# Haloferax volcanii aroB (3-dehydroquinate synthase, type II)

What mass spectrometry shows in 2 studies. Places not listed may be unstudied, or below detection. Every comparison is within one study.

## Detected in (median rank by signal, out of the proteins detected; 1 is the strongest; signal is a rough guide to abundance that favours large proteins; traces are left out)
• cultured cells | rank 290 of 2200 (1 study)

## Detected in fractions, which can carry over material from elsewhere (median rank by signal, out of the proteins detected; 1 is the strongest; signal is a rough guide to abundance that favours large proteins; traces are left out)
• cultured cells, soluble fraction | rank 300 of 2200 (1 study)
• cultured cells, membranes | rank 530 of 2200 (1 study)